**GLIS3 Zinc finger protein GLIS3, Homo sapiens**

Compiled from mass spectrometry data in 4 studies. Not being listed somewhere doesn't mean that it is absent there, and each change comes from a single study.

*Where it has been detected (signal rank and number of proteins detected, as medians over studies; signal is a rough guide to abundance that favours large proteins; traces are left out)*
* THP-1 macrophages: #4600 of 7100 (1 study)
* THP-1 macrophages (Homo sapiens with Vaccinia virus): #4900 of 7200 (1 study)

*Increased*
* human HT-1080 fibrosarcoma cells | RSL3 vs vehicle (DMSO) | 1.4× (n=3)

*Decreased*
* chronically BRAF-inhibitor adapted human K029A melanoma cells | pitavastatin (24 h) vs DMSO, in LacZ-expressing cells | 1.5× (n=3)

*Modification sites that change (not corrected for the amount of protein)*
* S182 phosphorylation (Q8NEA6): human cardiac myocytes (HCM) in culture | 10% serum (10 min) vs untreated | 42× lower (n=4)
* S187 phosphorylation (Q8NEA6): human cardiac myocytes (HCM) in culture | 10% serum (10 min) vs untreated | 2.3× higher (n=4)
* S187 phosphorylation (Q8NEA6): human ML-1 cells | 10% serum (10 min) vs untreated | 2× higher (n=4)
* S532 phosphorylation (Q8NEA6): human cardiac myocytes (HCM) in culture | 10% serum (10 min) vs untreated | 19× lower (n=4)
* Y553 phosphorylation (Q8NEA6): human ML-1 cells | 10% serum (10 min) vs untreated | 2.4× lower (n=4)